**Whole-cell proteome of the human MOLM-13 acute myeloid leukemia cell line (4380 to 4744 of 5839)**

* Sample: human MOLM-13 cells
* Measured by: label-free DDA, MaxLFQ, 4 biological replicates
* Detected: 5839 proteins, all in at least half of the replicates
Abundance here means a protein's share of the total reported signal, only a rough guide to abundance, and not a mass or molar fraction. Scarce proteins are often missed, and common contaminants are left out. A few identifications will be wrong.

4380. TRAPPC4  11 ppm
4381. PLD1  11 ppm
4382. WIPI2  11 ppm
4383. TRAF6  11 ppm
4384. CDKAL1  11 ppm
4385. NARS  11 ppm
4386. MAF1  11 ppm
4387. CEP41  11 ppm
4388. PASK  11 ppm
4389. ATXN3  11 ppm
4390. SCARB2  11 ppm
4391. HLTF  11 ppm
4392. GDPGP1  11 ppm, found in 3 of 4
4393. CIB1  11 ppm
4394. CCM2  11 ppm
4395. PMF1  11 ppm
4396. SLC39A10  11 ppm
4397. NDUFAF6  11 ppm
4398. PTGR2  11 ppm
4399. ORC1  11 ppm
4400. GGPS1  11 ppm
4401. INO80  11 ppm, found in 3 of 4
4402. PLK1  11 ppm
4403. STK39  11 ppm
4404. RAD51  11 ppm
4405. CLN6  11 ppm
4406. C3orf38  11 ppm
4407. SRFBP1  11 ppm
4408. TOR4A  11 ppm
4409. SMG8  11 ppm
4410. BLOC1S2  11 ppm
4411. COQ3  11 ppm
4412. QRSL1  11 ppm
4413. CYTH1  11 ppm
4414. HMGN4  11 ppm, found in 2 of 4
4415. RBMS1  11 ppm
4416. RWDD1  11 ppm
4417. BAG4  11 ppm
4418. NQO2  11 ppm
4419. SDE2  11 ppm
4420. MEF2C  11 ppm
4421. CREB1/CREM  11 ppm
4422. DHTKD1  11 ppm
4423. RNF170  10 ppm
4424. AFG2B  10 ppm
4425. NCS1  10 ppm
4426. PATZ1  10 ppm
4427. NSMCE3  10 ppm
4428. STRIP1  10 ppm
4429. VAV2  10 ppm
4430. SENP3  10 ppm
4431. GOLM2  10 ppm
4432. CC2D1B  10 ppm
4433. PLS1  10 ppm
4434. TLR7  10 ppm, found in 2 of 4
4435. R3HDM1  10 ppm
4436. ATP23  10 ppm
4437. TTC38  10 ppm
4438. ITPK1  10 ppm
4439. AP1G2  10 ppm
4440. TTK  10 ppm
4441. STX16  10 ppm
4442. ACBD5  10 ppm
4443. TMEM167A  10 ppm
4444. TRERF1  10 ppm
4445. ROMO1  10 ppm
4446. ANAPC4  10 ppm
4447. PBX2  10 ppm
4448. CMC1  10 ppm
4449. TMEM14C  10 ppm
4450. ARL8A  10 ppm
4451. UXT  10 ppm
4452. GMFB  10 ppm
4453. BORCS6  10 ppm
4454. VEZF1  10 ppm
4455. MPRIP  10 ppm, found in 3 of 4
4456. DDX28  10 ppm
4457. NPC1  10 ppm
4458. SKAP2  10 ppm
4459. RRAS  10 ppm
4460. ZDHHC5  10 ppm
4461. ATG16L1  10 ppm
4462. DTNBP1  10 ppm
4463. PIK3R2  10 ppm
4464. CTBS  10 ppm
4465. DSN1  10 ppm
4466. HPS3  10 ppm
4467. PRDM2  10 ppm, found in 3 of 4
4468. OTULINL  10 ppm
4469. CIT  10 ppm
4470. ZNF292  10 ppm
4471. PIP5K1A  10 ppm, found in 3 of 4
4472. ARID4B  10 ppm
4473. WDR6  10 ppm
4474. CACTIN  10 ppm
4475. GTF2H1  10 ppm
4476. PDSS2  10 ppm
4477. GTF2H3  10 ppm
4478. EP300  10 ppm
4479. GNG10/DNAJC25  10 ppm
4480. PACS1  10 ppm
4481. ANLN  10 ppm
4482. TAMM41  10 ppm
4483. TIMM29  10 ppm
4484. MBD1  10 ppm
4485. IFT27  10 ppm
4486. TAF7  10 ppm
4487. CHMP3  10 ppm, found in 3 of 4
4488. ZWILCH  10 ppm
4489. ODF2  9.9 ppm
4490. PIP4K2B  9.9 ppm
4491. PDCD2L  9.9 ppm
4492. NKTR  9.9 ppm
4493. RNF13  9.9 ppm
4494. TMUB1  9.9 ppm
4495. CDK7  9.9 ppm
4496. DNAAF10  9.9 ppm
4497. MTO1  9.9 ppm
4498. MTR  9.9 ppm
4499. YTHDF1  9.9 ppm
4500. RGPD3  9.9 ppm, found in 3 of 4
4501. MOV10  9.9 ppm
4502. RABEPK  9.9 ppm
4503. P2RX4  9.9 ppm
4504. EMILIN2  9.9 ppm
4505. RIOX2  9.9 ppm
4506. TMEM161A  9.9 ppm
4507. PMS2  9.9 ppm
4508. MPC1  9.9 ppm, found in 3 of 4
4509. FBXO7  9.8 ppm
4510. COMMD3  9.8 ppm
4511. ALG11  9.8 ppm
4512. EHD3  9.8 ppm
4513. BLOC1S1  9.8 ppm
4514. PUDP  9.8 ppm
4515. ZNF281  9.8 ppm
4516. RPUSD4  9.8 ppm, found in 3 of 4
4517. PPP1R11  9.8 ppm
4518. DPH2  9.8 ppm
4519. TYW3  9.8 ppm, found in 3 of 4
4520. ZNF280C  9.8 ppm
4521. FHIP2A  9.8 ppm
4522. WDR83  9.8 ppm
4523. NOTCH1  9.7 ppm
4524. TMEM65  9.7 ppm
4525. UBP1  9.7 ppm
4526. PGPEP1  9.7 ppm
4527. SUN1  9.7 ppm
4528. QSOX1  9.7 ppm
4529. MKNK1  9.7 ppm
4530. GEMIN2  9.7 ppm
4531. KYNU  9.7 ppm
4532. SORT1  9.7 ppm
4533. RBIS  9.7 ppm
4534. SIRPB1  9.7 ppm
4535. NAA35  9.6 ppm
4536. HDHD3  9.6 ppm
4537. ARNT  9.6 ppm
4538. ERG28  9.6 ppm, found in 3 of 4
4539. ISCA2  9.6 ppm
4540. WASHC3  9.6 ppm
4541. RPL26L1  9.6 ppm
4542. VRK3  9.6 ppm
4543. ATRN  9.6 ppm
4544. UIMC1  9.6 ppm
4545. BCR  9.6 ppm
4546. FGFR1OP2  9.6 ppm
4547. NQO1  9.6 ppm
4548. PIR  9.6 ppm
4549. AKR7A3  9.6 ppm
4550. CDCA2  9.6 ppm
4551. PRKCI  9.6 ppm
4552. TRAPPC2L  9.5 ppm
4553. MIS12  9.5 ppm
4554. CYRIA  9.5 ppm
4555. TRAPPC9  9.5 ppm
4556. CEP97  9.5 ppm
4557. ZNF521  9.5 ppm
4558. SENP6  9.5 ppm
4559. ALAS1  9.5 ppm
4560. UVRAG  9.5 ppm
4561. C11orf98  9.5 ppm, found in 2 of 4
4562. TRIM38  9.5 ppm
4563. BUD23  9.5 ppm
4564. APTX  9.4 ppm
4565. DIAPH3  9.4 ppm
4566. NUDT8  9.4 ppm
4567. PCLAF  9.4 ppm
4568. AGAP2  9.4 ppm
4569. NUP42  9.4 ppm, found in 3 of 4
4570. STEAP3  9.4 ppm
4571. UBE2L6  9.4 ppm, found in 3 of 4
4572. UBE2R2  9.4 ppm, found in 3 of 4
4573. ADGRE2  9.4 ppm
4574. BOLA3  9.4 ppm
4575. TMEM68  9.4 ppm
4576. PAN2  9.4 ppm
4577. NFATC1  9.3 ppm
4578. SMIM11  9.3 ppm
4579. GAMT  9.3 ppm
4580. SETMAR  9.3 ppm
4581. SNIP1  9.3 ppm
4582. WBP4  9.3 ppm
4583. ELP5  9.3 ppm
4584. ZHX1  9.3 ppm
4585. ATP6AP1  9.3 ppm
4586. DNM1  9.3 ppm
4587. NSD2  9.3 ppm
4588. PSMG3  9.3 ppm
4589. PRMT7  9.3 ppm
4590. ZNFX1  9.2 ppm
4591. HS1BP3  9.2 ppm
4592. POLR2M  9.2 ppm
4593. IRF2BPL  9.2 ppm, found in 3 of 4
4594. B3GAT3  9.2 ppm
4595. PNKD  9.2 ppm
4596. ARFIP2  9.2 ppm
4597. GPATCH11  9.2 ppm
4598. FUT4  9.2 ppm
4599. GOLGA7  9.2 ppm
4600. MED29  9.2 ppm
4601. SCRN2  9.2 ppm
4602. CLN5  9.1 ppm
4603. UQCC4  9.1 ppm
4604. CDCA8  9.1 ppm
4605. ZFPL1  9.1 ppm
4606. NSMCE1  9.1 ppm
4607. DUS1L  9.1 ppm
4608. CYTH4  9.1 ppm
4609. IGF2BP1  9.1 ppm
4610. SEMA4D  9.1 ppm
4611. MED18  9.1 ppm
4612. FARS2  9.1 ppm
4613. ATG4B  9.1 ppm
4614. SIL1  9.1 ppm
4615. TREX1  9 ppm
4616. RAB3A  9 ppm, found in 3 of 4
4617. COMMD7  9 ppm
4618. CD4  9 ppm
4619. GALT  9 ppm
4620. MYB  9 ppm
4621. BCL10  9 ppm
4622. GALNT3  9 ppm
4623. RBM15B  9 ppm
4624. TIMM10B  9 ppm
4625. NCAM2  9 ppm
4626. FYTTD1  9 ppm
4627. SLC4A7  9 ppm
4628. NAAA  8.9 ppm
4629. CLCC1  8.9 ppm
4630. MZT2A  8.9 ppm
4631. GNPNAT1  8.9 ppm
4632. MED25  8.9 ppm
4633. ZNF460  8.9 ppm
4634. SLC25A32  8.9 ppm
4635. MGRN1  8.9 ppm
4636. USP32  8.9 ppm
4637. NFATC2  8.9 ppm
4638. CDC34  8.8 ppm
4639. MAP3K4  8.8 ppm
4640. ATP11B  8.8 ppm
4641. IFIT3  8.8 ppm
4642. ESCO2  8.8 ppm
4643. ABCD1  8.8 ppm, found in 3 of 4
4644. LYSMD2  8.8 ppm
4645. TDRD3  8.8 ppm
4646. KMT2A  8.8 ppm, found in 3 of 4
4647. SMG7  8.8 ppm
4648. PCBD2  8.8 ppm
4649. MYO1E  8.8 ppm
4650. MRPL22  8.7 ppm
4651. RIPK2  8.7 ppm
4652. SPPL2A  8.7 ppm
4653. TWF1  8.7 ppm
4654. TNRC6B  8.7 ppm
4655. EIF4ENIF1  8.7 ppm
4656. MAU2  8.7 ppm
4657. ACAD8  8.7 ppm
4658. DCP2  8.7 ppm
4659. LMAN2L  8.7 ppm
4660. AAMDC  8.7 ppm
4661. PDK3  8.7 ppm
4662. SLC26A6  8.7 ppm
4663. NSUN6  8.6 ppm
4664. LENG8  8.6 ppm
4665. TRUB1  8.6 ppm
4666. CETN2  8.6 ppm
4667. VPS41  8.6 ppm
4668. ZNF24  8.6 ppm
4669. KANSL1  8.6 ppm
4670. IL18  8.6 ppm
4671. BMP2K  8.5 ppm
4672. HAUS4  8.5 ppm
4673. SDHD  8.5 ppm, found in 3 of 4
4674. JARID2  8.5 ppm
4675. TMEM63A  8.5 ppm, found in 3 of 4
4676. TBC1D24  8.5 ppm
4677. CDYL  8.5 ppm
4678. KIF16B  8.5 ppm
4679. CCDC59  8.5 ppm
4680. FBN2  8.5 ppm, found in 3 of 4
4681. UBE2H  8.4 ppm
4682. FCGR1A/FCGR1BP  8.4 ppm
4683. ZNF428  8.4 ppm
4684. ZC3H7B  8.4 ppm
4685. CD55  8.4 ppm
4686. RFX5  8.4 ppm
4687. MMTAG2  8.4 ppm
4688. PISD  8.4 ppm
4689. MILR1  8.4 ppm, found in 3 of 4
4690. DENND4B  8.4 ppm
4691. PIGU  8.4 ppm, found in 3 of 4
4692. TAOK1  8.4 ppm
4693. CCDC90B  8.4 ppm
4694. BTD  8.4 ppm
4695. PEX5  8.4 ppm
4696. ZCCHC17  8.4 ppm
4697. ATP2C1  8.3 ppm
4698. NAF1  8.3 ppm
4699. ARID4A  8.3 ppm
4700. TAF10  8.3 ppm
4701. TRAPPC10  8.3 ppm
4702. PLAU  8.3 ppm
4703. AVL9  8.3 ppm
4704. ANKMY2  8.3 ppm
4705. ODR4  8.3 ppm
4706. FAM32A  8.3 ppm
4707. MLST8  8.3 ppm
4708. H1-0  8.3 ppm
4709. ATPAF2  8.3 ppm
4710. EOGT  8.3 ppm
4711. KLC2  8.3 ppm
4712. GUF1  8.3 ppm
4713. MIS18BP1  8.2 ppm
4714. STX10  8.2 ppm
4715. TAF9  8.2 ppm
4716. ST3GAL4  8.2 ppm
4717. PTPN9  8.2 ppm
4718. RAB24  8.2 ppm
4719. AFF1  8.2 ppm, found in 3 of 4
4720. GCOM1  8.2 ppm, found in 3 of 4
4721. STK17B  8.2 ppm
4722. GSE1  8.2 ppm
4723. CIZ1  8.2 ppm
4724. NPRL2  8.2 ppm
4725. ANK2  8.1 ppm, found in 2 of 4
4726. ATN1  8.1 ppm
4727. FAM76B  8.1 ppm, found in 3 of 4
4728. DLGAP5  8.1 ppm
4729. CD36  8.1 ppm
4730. OSBPL3  8.1 ppm
4731. RAD18  8.1 ppm
4732. AKT1S1  8.1 ppm, found in 3 of 4
4733. POM121C  8.1 ppm
4734. F5GX68  8.1 ppm
4735. ALDH1L1  8.1 ppm
4736. IRAK1  8.1 ppm, found in 3 of 4
4737. FGD4  8.1 ppm
4738. RARS2  8.1 ppm
4739. GCSH  8.1 ppm
4740. METTL17  8.1 ppm
4741. TJAP1  8.1 ppm
4742. CAAP1  8 ppm
4743. TPK1  8 ppm
4744. POP4  8 ppm